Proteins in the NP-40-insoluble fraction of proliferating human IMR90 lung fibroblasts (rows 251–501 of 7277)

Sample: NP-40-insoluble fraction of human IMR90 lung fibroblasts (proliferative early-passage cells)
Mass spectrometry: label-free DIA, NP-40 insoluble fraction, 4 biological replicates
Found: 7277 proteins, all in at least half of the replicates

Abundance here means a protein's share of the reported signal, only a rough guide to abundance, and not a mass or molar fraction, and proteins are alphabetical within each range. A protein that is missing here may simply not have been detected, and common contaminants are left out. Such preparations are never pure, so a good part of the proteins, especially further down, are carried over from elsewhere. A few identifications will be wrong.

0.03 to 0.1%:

| Gene | Annotated in |
| --- | --- |
| A0A1W2PNV4 |  |
| ABCE1 | cytoplasm and mitochondrion |
| ACAT1 | mitochondrion |
| ACD | nucleus and chromosome |
| ACP1 | cytoplasm |
| ACTR2 | cytoplasm and cytoskeleton |
| ADSS2 | cytoplasm and mitochondrion |
| AIMP1 | nucleus and cytoplasm |
| AIMP2 | cytoplasm and cytosol |
| ALDH18A1 | mitochondrion |
| ALDH9A1 | cytoplasm and cytosol |
| ALG1 | endoplasmic reticulum |
| ANP32A | nucleus and cytoplasm |
| ANP32B | nucleus and cytoplasm |
| ANP32E | cytoplasm and nucleus |
| ANXA1 | nucleus and cytoplasm |
| ANXA6 |  |
| AP1G1 | Golgi and cytoplasmic vesicle |
| AP2A2 | cell membrane and membrane |
| AP2S1 | cell membrane and membrane |
| AP3S1 | Golgi and cytoplasmic vesicle membrane |
| APOBEC3C | nucleus and cytoplasm |
| ARCN1 | cytoplasm and Golgi |
| ARF4 | Golgi and membrane |
| ARL2 | mitochondrion and cytoplasm |
| ARL6IP5 | endoplasmic reticulum and cell membrane |
| ARL8B | late endosome membrane and lysosome |
| ARPC1A | cytoplasm and cytoskeleton |
| ARPC2 | cytoplasm and cytoskeleton |
| ARPC3 | cytoplasm and cytoskeleton |
| BEND7 |  |
| BUB3 | nucleus and chromosome |
| BZW1 |  |
| CAD | cytoplasm and nucleus |
| CAND1 | cytoplasm and nucleus |
| CAPN2 | cytoplasm and cell membrane |
| CAPNS1 |  |
| CAV1 | Golgi and cell membrane |
| CBFB | nucleus |
| CBR1 | cytoplasm |
| CCN2 | secreted and extracellular space |
| CCT5 | cytoplasm and cytoskeleton |
| CCT6A | cytoplasm |
| CFL1 | nucleus and cytoplasm |
| CHMP3 | cytoplasm and cytosol |
| CLIC1 | nucleus and cytoplasm |
| CLTA | cytoplasmic vesicle membrane and membrane |
| CNIH4 | membrane and endoplasmic reticulum |
| CNN1 |  |
| CNP | membrane and melanosome |
| COL1A1 | secreted and extracellular space |
| COL6A1 | secreted and extracellular space |
| COL6A2 | secreted and extracellular space |
| COL6A3 | secreted and extracellular space |
| COPA | cytoplasm and Golgi |
| COPB1 | cytoplasm and Golgi |
| COPB2 | cytoplasm and cytosol |
| COPG1 | cytoplasm and Golgi |
| COPZ1 | cytoplasm and Golgi |
| CORO1B | cytoplasm and cytoskeleton |
| CPNE1 | nucleus and cytoplasm |
| CSE1L | cytoplasm and nucleus |
| CTBP1 | cytoplasm and nucleus |
| CYB5R3 | endoplasmic reticulum and mitochondrion |
| DARS1 | cytoplasm and cytosol |
| DBN1 | cytoplasm and cell projection |
| DBNL | cytoplasm and cytoskeleton |
| DCTN2 | cytoplasm and cytoskeleton |
| DDX1 | nucleus and cytoplasm |
| DDX17 | nucleus and nucleolus |
| DDX3X | cell membrane and nucleus |
| DECR1 | mitochondrion |
| DES | cytoplasm and myofibril |
| DHCR7 | endoplasmic reticulum |
| DLST | mitochondrion and nucleus |
| DPYSL2 | cytoplasm and cytosol |
| DYNC1H1 | cytoplasm and cytoskeleton |
| EFTUD2 | nucleus |
| EGFR | cell membrane and endoplasmic reticulum |
| EHD2 | cell membrane and membrane |
| EIF3E | cytoplasm and nucleus |
| EIF4A3 | nucleus and cytoplasm |
| EIF4G1 | cytoplasm and nucleus |
| EIF4H | cytoplasm and perinuclear region |
| ELAVL1 | cytoplasm and nucleus |
| EMILIN1 | secreted and extracellular space |
| ERLIN1 | endoplasmic reticulum |
| ERLIN2 | endoplasmic reticulum |
| FAM98A |  |
| FARSB | cytoplasm |
| FAU | cytoplasm and nucleus |
| FBL | nucleus and nucleolus |
| FBLIM1 | cell junction and focal adhesion |
| FKBP8 | mitochondrion |
| FSCN1 | cytoplasm and cytosol |
| FTH1 | cytoplasm and lysosome |
| FTL | cytoplasmic vesicle and autophagosome |
| FUBP3 | nucleus |
| FZD7 | cell membrane and endosome membrane |
| G6PD | cytoplasm and cytosol |
| GALK1 |  |
| GAR1 | nucleus and nucleolus |
| GFPT1 |  |
| GLG1 | Golgi and cytoplasm |
| GNAS | cell membrane and apical cell membrane |
| GSPT1 |  |
| H1-3 | nucleus and chromosome |
| H1-4 | nucleus and chromosome |
| H2AX | nucleus and chromosome |
| H3BNC9 |  |
| HACD3 | endoplasmic reticulum |
| HADHA | mitochondrion |
| HADHB | mitochondrion and endoplasmic reticulum |
| HDLBP |  |
| HK1 | mitochondrion and cytoplasm |
| HNRNPA3 | nucleus |
| HNRNPC | nucleus |
| HNRNPH1 | nucleus and nucleoplasm |
| HNRNPU | nucleus and chromosome |
| HPRT1 | cytoplasm |
| IARS1 | cytoplasm and cytosol |
| IDH1 | cytoplasm and cytosol |
| IDH2 | mitochondrion |
| IGF2BP3 | nucleus and cytoplasm |
| IPO5 | cytoplasm and nucleus |
| KPNA4 | cytoplasm and nucleus |
| KRT18 | nucleus and cytoplasm |
| KRT8 | cytoplasm and nucleus |
| KRTCAP2 | endoplasmic reticulum |
| LAMP1 | lysosome and endosome membrane |
| LAPTM4B | endomembrane system and late endosome membrane |
| LIMS2 | nucleus and cell junction |
| LMO7 |  |
| LRPPRC | mitochondrion and nucleus |
| LRRC47 |  |
| MACROH2A1 | nucleus and chromosome |
| MARCHF3 | cytoplasmic vesicle membrane and early endosome membrane |
| MBNL1 | nucleus and cytoplasm |
| MCM5 | nucleus and chromosome |
| MCM7 | nucleus and chromosome |
| MRTO4 | nucleus and nucleolus |
| MTCH2 | mitochondrion |
| MTHFD1 | cytoplasm |
| MYO1B |  |
| NAP1L1 | nucleus and melanosome |
| NARS1 | cytoplasm |
| NCSTN | membrane and cytoplasmic vesicle membrane |
| NDUFB3 | mitochondrion |
| NES |  |
| NHP2 | nucleus and nucleolus |
| NIBAN2 | cytoplasm and cytosol |
| NUDT21 | nucleus and cytoplasm |
| NUP93 | nucleus and nuclear pore complex |
| OSTC | endoplasmic reticulum and membrane |
| PAFAH1B1 | cytoplasm and cytoskeleton |
| PCBP1 | nucleus and cytoplasm |
| PDCD6IP | cytoplasm and cytosol |
| PDHB | mitochondrion |
| PDIA6 | endoplasmic reticulum and cell membrane |
| PDLIM7 | cytoplasm and cytoskeleton |
| PFKL | cytoplasm |
| PGD | cytoplasm |
| PGK1 | cytoplasm and cytosol |
| PHGDH |  |
| PMPCB | mitochondrion |
| POLR2L | nucleus and nucleolus |
| PPP1CB |  |
| PRKDC | nucleus and nucleolus |
| PRPF19 | nucleus and nucleoplasm |
| PSMB6 | cytoplasm and nucleus |
| PSMC2 | cytoplasm |
| PSMC6 | cytoplasm and nucleus |
| PSMD13 |  |
| PSMD3 |  |
| PSMD5 |  |
| PTGES3 | cytoplasm |
| QARS1 | cytoplasm and cytosol |
| RAB18 | endoplasmic reticulum and Golgi |
| RAB1B | cytoplasm and membrane |
| RAB5C | cell membrane and early endosome membrane |
| RAB7A | cytoplasmic vesicle and phagosome membrane |
| RALA | cell membrane and cleavage furrow |
| RALY | nucleus |
| RANGAP1 | cytoplasm and nucleus |
| RARS1 | cytoplasm and cytosol |
| RBMS2 | nucleus |
| RECQL | nucleus |
| RNF114 | cytoplasm and nucleus |
| RPL19 | cytoplasm |
| RPL22 | cytoplasm |
| RPL35 | cytoplasm |
| RPL37 | cytoplasm |
| RPN2 | endoplasmic reticulum |
| RRBP1 | endoplasmic reticulum |
| RTCB | nucleus and cytoplasm |
| RTRAF | nucleus and cytoplasm |
| RUVBL2 | nucleus and nucleoplasm |
| SAP18 | nucleus and cytoplasm |
| SEC61A1 | endoplasmic reticulum |
| SEPTIN9 | cytoplasm and cytoskeleton |
| SF3B6 | nucleus |
| SFPQ | nucleus and cytoplasm |
| SFXN3 | mitochondrion |
| SLC25A1 | mitochondrion |
| SLC25A11 | mitochondrion |
| SLC35F6 | mitochondrion and lysosome |
| SLC39A1 | cell membrane and endoplasmic reticulum |
| SMU1 | cytoplasm and nucleus |
| SND1 | cytoplasm and nucleus |
| SNRPD3 | cytoplasm and cytosol |
| SNRPE | cytoplasm and cytosol |
| SNU13 |  |
| SPCS3 | endoplasmic reticulum |
| SRP72 | cytoplasm and endoplasmic reticulum |
| SRPRA | endoplasmic reticulum |
| SRSF2 | nucleus and nucleoplasm |
| SSR3 | endoplasmic reticulum |
| STT3A | endoplasmic reticulum |
| SUMO2 | nucleus and pml body |
| TAGLN2 |  |
| TARDBP | nucleus and cytoplasm |
| TCIRG1 | membrane |
| TECR | endoplasmic reticulum |
| TFRC | cell membrane and melanosome |
| TGM2 | cytoplasm and cytosol |
| THBS1 | secreted and cell surface |
| TIAL1 | nucleus and cytoplasm |
| TMBIM6 | endoplasmic reticulum |
| TMCO1 | endoplasmic reticulum and Golgi |
| TMED10 | endoplasmic reticulum and Golgi |
| TMED7 | endoplasmic reticulum and Golgi |
| TMED9 | endoplasmic reticulum and Golgi |
| TMEM167A | Golgi |
| TMEM43 | endoplasmic reticulum and nucleus |
| TNPO1 | cytoplasm and nucleus |
| TOMM20 | mitochondrion |
| TOMM5 | mitochondrion |
| TOMM7 | mitochondrion |
| TOMM70 | mitochondrion |
| TRA2A | nucleus |
| TSPAN3 | membrane |
| TUBAL3 | cytoplasm and cytoskeleton |
| TXNDC17 | cytoplasm |
| UGCG | Golgi |
| UGDH |  |
| UQCRC2 | mitochondrion |
| VARS1 |  |
| VDAC3 | mitochondrion and membrane |
| WDR82 | nucleus and chromosome |
| XRCC5 | nucleus and nucleolus |
| YIPF4 | Golgi |